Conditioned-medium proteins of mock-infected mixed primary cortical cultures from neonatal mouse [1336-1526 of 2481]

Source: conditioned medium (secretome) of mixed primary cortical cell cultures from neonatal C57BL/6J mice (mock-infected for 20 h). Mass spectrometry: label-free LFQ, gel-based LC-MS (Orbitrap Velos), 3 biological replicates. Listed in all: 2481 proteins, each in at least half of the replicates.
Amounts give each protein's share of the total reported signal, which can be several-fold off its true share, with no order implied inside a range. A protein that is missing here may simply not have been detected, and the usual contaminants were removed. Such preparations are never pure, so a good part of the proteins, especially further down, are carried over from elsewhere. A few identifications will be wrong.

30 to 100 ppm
* Alanine--tRNA ligase, cytoplasmic (Aars1) | usual location: cytoplasm and nucleus
* Abl interactor 1 (Abi1) | usual location: cytoplasm and nucleus
* Beta-adducin (Add2) | usual location: cytoplasm and cytoskeleton
* 2-aminoethanethiol dioxygenase (Ado)
* AHNAK nucleoprotein (Ahnak)
* GTP:AMP phosphotransferase AK3, mitochondrial (Ak3) | usual location: mitochondrion
* Aflatoxin B1 aldehyde reductase member 2 (Akr7a2) | usual location: mitochondrion and Golgi
* N-acetylglucosamine-6-phosphate deacetylase (Amdhd2)
* AMP deaminase 2 (Ampd2)
* Ankyrin repeat domain 35 (Ankrd35)
* DCC-interacting protein 13-alpha (Appl1) | usual location: early endosome membrane and nucleus
* AT-rich interactive domain-containing protein 1A (Arid1a) | usual location: nucleus
* ADP-ribosylation factor-like protein 3 (Arl3) | usual location: Golgi and cytoplasm
* Biliverdin reductase A (Blvra) | usual location: cytoplasm and cytosol
* BolA-like protein 2 (Bola2) | usual location: cytoplasm and nucleus
* Complement C1s-1 subcomponent (C1s1) | usual location: secreted and cell surface
* VWFA and cache domain-containing protein 1 (Cachd1) | usual location: membrane
* Calcium-regulated heat stable protein 1 (Carhsp1) | usual location: cytoplasm and p-body
* Coiled-coil domain-containing protein 124 (Ccdc124) | usual location: cytoplasm and cytoskeleton
* CD63 antigen (Cd63) | usual location: cell membrane and lysosome
* Craniofacial development protein 1 (Cfdp1) | usual location: chromosome and centromere
* Charged multivesicular body protein 5 (Chmp5) | usual location: cytoplasm and cytosol
* Cytochrome c oxidase assembly factor 7 (Coa7) | usual location: mitochondrion
* Cytochrome c oxidase subunit 4 isoform 1, mitochondrial (Cox4i1) | usual location: mitochondrion
* Quinone oxidoreductase (Cryz) | usual location: cytoplasm
* Casein kinase II subunit beta (Csnk2b) | usual location: nucleus
* ATP-dependent RNA helicase DDX1 (Ddx1) | usual location: nucleus and cytoplasm
* Disco-interacting protein 2 homolog B (Dip2b) | usual location: cell projection and dendrite
* Dynein light chain 1, cytoplasmic (Dynll1) | usual location: cytoplasm and cytoskeleton
* ELAV-like protein 3 (Elavl3)
* Ephrin type-A receptor 4 (Epha4) | usual location: cell membrane and cell projection
* Endoplasmic reticulum aminopeptidase 1 (Erap1) | usual location: endoplasmic reticulum
* Exosome complex component RRP4 (Exosc2) | usual location: cytoplasm and nucleus
* Galactocerebrosidase (Galc) | usual location: lysosome
* ATPase GET3 (Get3) | usual location: cytoplasm and endoplasmic reticulum
* Glutaredoxin-1 (Glrx) | usual location: cytoplasm
* Golgin subfamily A member 3 (Golga3) | usual location: cytoplasm and Golgi
* Golgi reassembly-stacking protein 2 (Gorasp2) | usual location: Golgi and endoplasmic reticulum
* H1 histone family, member X (H1f10)
* 3-hydroxyisobutyrate dehydrogenase, mitochondrial (Hibadh) | usual location: mitochondrion
* High mobility group nucleosome-binding domain-containing protein 5 (Hmgn5) | usual location: nucleus
* Heterogeneous nuclear ribonucleoprotein U-like protein 2 (Hnrnpul2) | usual location: nucleus
* Serine protease HTRA1 (Htra1) | usual location: cell membrane and secreted
* Serine protease HTRA2, mitochondrial (Htra2) | usual location: mitochondrion
* Isocitrate dehydrogenase [NAD] subunit alpha, mitochondrial (Idh3a) | usual location: mitochondrion
* Jupiter microtubule associated homolog 2 (Jpt2) | usual location: cytoplasm and nucleus
* Low-density lipoprotein receptor (Ldlr) | usual location: cell membrane and membrane
* Low-density lipoprotein receptor-related protein 4 (Lrp4) | usual location: cell membrane
* Limbic system-associated membrane protein (Lsamp) | usual location: cell membrane
* U6 snRNA-associated Sm-like protein LSm4 (Lsm4) | usual location: nucleus
* Acyl-protein thioesterase 1 (Lypla1) | usual location: cytoplasm and cell membrane
* Mitogen-activated protein kinase kinase kinase kinase 4 (Map4k4/Mink1) | usual location: cytoplasm
* Microtubule-associated protein RP/EB family member 3 (Mapre3) | usual location: cytoplasm and cytoskeleton
* Methyl-CpG-binding protein 2 (Mecp2) | usual location: nucleus
* Protein MEMO1 (Memo1)
* Metallothionein-3 (Mt3)
* Exosome RNA helicase MTR4 (Mtrex) | usual location: nucleus and nucleoplasm
* Diphosphomevalonate decarboxylase (Mvd) | usual location: cytoplasm
* N-acylethanolamine-hydrolyzing acid amidase (Naaa) | usual location: lysosome and membrane
* Alpha-N-acetylgalactosaminidase (Naga) | usual location: lysosome
* N-acetyl-D-glucosamine kinase (Nagk)
* Probable aminopeptidase NPEPL1 (Npepl1)
* U8 snoRNA-decapping enzyme (Nudt16) | usual location: nucleus and nucleolus
* Nuclear pore complex protein Nup214 (Nup214) | usual location: nucleus and nuclear pore complex
* Protein O-GlcNAcase (Oga) | usual location: cytoplasm and nucleus
* Dynamin-like GTPase OPA1, mitochondrial (Opa1) | usual location: mitochondrion
* Polyadenylate-binding protein 2 (Pabpn1) | usual location: cytoplasm and nucleus
* Bifunctional 3'-phosphoadenosine 5'-phosphosulfate synthase 1 (Papss1)
* ProSAAS (Pcsk1n) | usual location: secreted and Golgi
* Retinal rod rhodopsin-sensitive cGMP 3',5'-cyclic phosphodiesterase subunit delta (Pde6d) | usual location: cytoplasm and cytosol
* Phosphoacetylglucosamine mutase (Pgm3)
* PITH domain-containing protein 1 (Pithd1) | usual location: cytoplasm
* Plexin domain-containing protein 2 (Plxdc2) | usual location: membrane
* Mitochondrial-processing peptidase subunit alpha (Pmpca) | usual location: mitochondrion
* DNA-directed RNA polymerases I, II, and III subunit RPABC1 (Polr2e) | usual location: nucleus and nucleolus
* Peptidyl-prolyl cis-trans isomerase-like 1 (Ppil1) | usual location: nucleus
* Serine/threonine-protein phosphatase 1 regulatory subunit 10 (Ppp1r10) | usual location: nucleus and chromosome
* Serine/threonine-protein phosphatase 6 catalytic subunit (Ppp6c) | usual location: mitochondrion and cytoplasm
* N-acetyltaurine hydrolase (Pter) | usual location: cytoplasm and cytosol
* Focal adhesion kinase 1 (Ptk2) | usual location: cell junction and focal adhesion
* RNA binding protein fox-1 homolog 2 (Rbfox2/Rbfox1) | usual location: nucleus and cytoplasm
* Repulsive guidance molecule B (Rgmb) | usual location: cell membrane and membrane raft
* Regulator of microtubule dynamics protein 1 (Rmdn1) | usual location: cytoplasm and cytoskeleton
* Ribonucleoside-diphosphate reductase subunit M2 (Rrm2) | usual location: cytoplasm and nucleus
* Protein RUFY3 (Rufy3) | usual location: cytoplasm and endomembrane system
* Stromal cell-derived factor 2 (Sdf2) | usual location: secreted
* Protein transport protein Sec24A (Sec24a) | usual location: cytoplasmic vesicle and copii-coated vesicle membrane
* Secreted frizzled-related protein 1 (Sfrp1) | usual location: secreted
* Excitatory amino acid transporter 1 (Slc1a3) | usual location: cell membrane
* SWI/SNF-related matrix-associated actin-dependent regulator of chromatin subfamily B member 1 (Smarcb1) | usual location: nucleus
* Sperm-associated antigen 7 (Spag7) | usual location: nucleus
* Sepiapterin reductase (Spr) | usual location: cytoplasm
* Cohesin subunit SA-2 (Stag2) | usual location: nucleus and chromosome
* Synaptojanin-1 (Synj1) | usual location: cytoplasm and perinuclear region
* F-box-like/WD repeat-containing protein TBL1XR1 (Tbl1xr1) | usual location: nucleus
* Thy-1 membrane glycoprotein (Thy1) | usual location: cell membrane
* Cytotoxic granule associated RNA binding protein TIA1 (Tia1) | usual location: nucleus and cytoplasm
* Mitochondrial import inner membrane translocase subunit Tim13 (Timm13) | usual location: mitochondrion
* Mitochondrial import inner membrane translocase subunit Tim8 A (Timm8a1) | usual location: mitochondrion
* Tumor protein D54 (Tpd52l2)
* Splicing factor U2AF 35 kDa subunit (U2af1) | usual location: nucleus
* Ubiquitin-associated protein 2-like (Ubap2l) | usual location: nucleus and chromosome
* Ubiquitin-conjugating enzyme E2 D2 (Ube2d2)
* Ubiquitin domain-containing protein UBFD1 (Ubfd1)
* Ubiquitin-like protein 4A (Ubl4a) | usual location: cytoplasm and cytosol
* Ubiquitin-like domain-containing CTD phosphatase 1 (Ublcp1) | usual location: nucleus
* E3 ubiquitin-protein ligase UBR4 (Ubr4) | usual location: cytoplasm and cytoskeleton
* Regulator of nonsense transcripts 1 (Upf1) | usual location: cytoplasm and p-body
* Ubiquitin carboxyl-terminal hydrolase 14 (Usp14) | usual location: cytoplasm and cell membrane
* Vesicle-associated membrane protein-associated protein B (Vapb) | usual location: endoplasmic reticulum
* Non-selective voltage-gated ion channel VDAC1 (Vdac1) | usual location: mitochondrion and cell membrane
* WD repeat-containing protein 82 (Wdr82) | usual location: nucleus and chromosome
* Xylosyltransferase 1 (Xylt1) | usual location: Golgi
* Y-box-binding protein 3 (Ybx3) | usual location: cytoplasm and nucleus
* YTH domain-containing family protein 3 (Ythdf3) | usual location: cytoplasm and cytosol

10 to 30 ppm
* Adipose-secreted signaling protein (Adissp) | usual location: secreted
* Rabankyrin-5 (Ankfy1) | usual location: cytoplasm and endosome membrane
* Carbonic anhydrase-related protein (Ca8)
* Cell adhesion molecule 2 (Cadm2) | usual location: cell membrane and synapse
* CCHC-type zinc finger nucleic acid binding protein (Cnbp) | usual location: nucleus and cytoplasm
* COMM domain-containing protein 7 (Commd7) | usual location: cytoplasmic vesicle
* CTP synthase 1 (Ctps1) | usual location: cytoplasm and cytosol
* Dipeptidyl peptidase 1 (Ctsc) | usual location: lysosome
* Cytochrome b5 (Cyb5a) | usual location: endoplasmic reticulum and microsome membrane
* Nucleolar RNA helicase 2 (Ddx21) | usual location: nucleus and nucleolus
* Disks large homolog 1 (Dlg1) | usual location: cell membrane and basolateral cell membrane
* Disks large-associated protein 4 (Dlgap4) | usual location: membrane
* DnaJ homolog subfamily A member 2 (Dnaja2) | usual location: membrane
* Eukaryotic translation initiation factor 5 (Eif5) | usual location: cytoplasm
* ELAV-like protein 4 (Elavl4) | usual location: cytoplasm and perikaryon
* Protein enabled homolog (Enah) | usual location: cytoplasm and cytoskeleton
* ERI1 exoribonuclease 3 (Eri3)
* Protein FAM136A (Fam136a)
* Protein FAM50A (Fam50a) | usual location: nucleus
* Fibroblast growth factor receptor 1 (Fgfr1) | usual location: cell membrane and nucleus
* Formin-binding protein 1-like (Fnbp1l) | usual location: cytoplasm and cytoskeleton
* Gamma-aminobutyric acid receptor-associated protein (Gabarap) | usual location: cytoplasmic vesicle and autophagosome membrane
* Golgi to ER traffic protein 4 homolog (Get4) | usual location: cytoplasm and cytosol
* GMP reductase 2 (Gmpr2)
* Guanine nucleotide-binding protein G(q) subunit alpha (Gnaq) | usual location: cell membrane and Golgi
* Beta-glucuronidase (Gusb) | usual location: lysosome and endoplasmic reticulum
* Beta-hexosaminidase subunit alpha (Hexa) | usual location: lysosome
* Huntingtin-interacting protein 1 (Hip1) | usual location: cytoplasm and nucleus
* 17S U2 SnRNP complex component HTATSF1 (Htatsf1) | usual location: nucleus and chromosome
* E3 ubiquitin-protein ligase HUWE1 (Huwe1) | usual location: cytoplasm and nucleus
* Intraflagellar transport protein 25 homolog (Ift25) | usual location: cell projection and cilium
* Immunoglobulin superfamily DCC subclass member 4 (Igdcc4) | usual location: cell membrane
* Jupiter microtubule associated homolog 1 (Jpt1) | usual location: nucleus and cytoplasm
* Ragulator complex protein LAMTOR2 (Lamtor2) | usual location: late endosome membrane and lysosome
* U6 snRNA-associated Sm-like protein LSm6 (Lsm6) | usual location: cytoplasm and nucleus
* Putative RNA-binding protein Luc7-like 2 (Luc7l2) | usual location: nucleus and nucleoplasm
* NFU1 iron-sulfur cluster scaffold homolog, mitochondrial (Nfu1) | usual location: mitochondrion and cytoplasm
* Glycylpeptide N-tetradecanoyltransferase 1 (Nmt1) | usual location: cytoplasm and cytosol
* Nuclear protein localization protein 4 homolog (Nploc4) | usual location: cytoplasm and cytosol
* NAD(P)H dehydrogenase [quinone] 1 (Nqo1) | usual location: cytoplasm and cytosol
* Tudor-interacting repair regulator protein (Nudt16l1) | usual location: nucleus
* tRNA N6-adenosine threonylcarbamoyltransferase (Osgep) | usual location: cytoplasm and nucleus
* Serine/threonine-protein kinase PAK 1 (Pak1) | usual location: cytoplasm and cell junction
* PEST proteolytic signal-containing nuclear protein (Pcnp) | usual location: nucleus
* Xaa-Pro dipeptidase (Pepd)
* Phosphoinositide-3-kinase-interacting protein 1 (Pik3ip1) | usual location: cell membrane
* 1-phosphatidylinositol 4,5-bisphosphate phosphodiesterase beta-3 (Plcb3) | usual location: cytoplasm and membrane
* Peptidyl-prolyl cis-trans isomerase E (Ppie) | usual location: nucleus
* Protein phosphatase 1B (Ppm1b) | usual location: cytoplasm and cytosol
* Serine/threonine-protein phosphatase 4 catalytic subunit (Ppp4c) | usual location: cytoplasm and nucleus
* Prolyl endopeptidase-like (Prepl) | usual location: cytoplasm and cytosol
* Pentraxin-related protein PTX3 (Ptx3) | usual location: secreted
* Ras-related protein Rab-10 (Rab10) | usual location: cytoplasmic vesicle membrane and Golgi
* Rab GTPase-binding effector protein 1 (Rabep1) | usual location: cytoplasm and early endosome
* Geranylgeranyl transferase type-2 subunit alpha (Rabggta)
* Ran GTPase-activating protein 1 (Rangap1) | usual location: cytoplasm and nucleus
* Reelin (Reln) | usual location: secreted and extracellular space
* Ribonuclease inhibitor (Rnh1) | usual location: cytoplasm and nucleus
* Ribose-5-phosphate isomerase (Rpia)
* Large ribosomal subunit protein eL28 (Rpl28) | usual location: cytoplasm
* Protein SEC13 homolog (Sec13) | usual location: cytoplasmic vesicle and copii-coated vesicle membrane
* Splicing factor 3A subunit 2 (Sf3a2) | usual location: nucleus
* ADP/ATP translocase 1 (Slc25a4) | usual location: mitochondrion and membrane
* SWI/SNF-related matrix-associated actin-dependent regulator of chromatin subfamily A member 2 (Smarca2) | usual location: nucleus
* Sorting nexin-3 (Snx3) | usual location: early endosome and cytoplasmic vesicle
* Striatin-4 (Strn4) | usual location: cytoplasm and membrane
* Synapsin-1 (Syn1) | usual location: synapse and Golgi
* Nesprin-3 (Syne3) | usual location: nucleus and rough endoplasmic reticulum
* Transcription elongation regulator 1 (Tcerg1) | usual location: nucleus
* Tight junction protein 2 (Tjp2) | usual location: cell junction and adherens junction
* Translation machinery-associated protein 7 (Tma7)
* Target of Myb1 membrane trafficking protein (Tom1) | usual location: cytoplasm and endosome membrane
* Tubulin beta-4A chain (Tubb4a) | usual location: cytoplasm and cytoskeleton
* Ubiquitin-conjugating enzyme E2 H (Ube2h)
* Ubiquitin carboxyl-terminal hydrolase isozyme L5 (Uchl5) | usual location: cytoplasm and nucleus
* Vitrin (Vit) | usual location: secreted and extracellular space